## PM16 – Late-embryogenesis abundant protein in Glycine max

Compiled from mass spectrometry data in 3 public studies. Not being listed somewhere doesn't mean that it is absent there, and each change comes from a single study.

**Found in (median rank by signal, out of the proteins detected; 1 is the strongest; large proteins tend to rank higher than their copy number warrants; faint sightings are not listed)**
• alternative protein food [#310 of 4300 (1 study)]
• tempeh (microbial community with Glycine max) [#500 of 1100 (1 study)]
• seed [#1200 of 3500 (1 study)]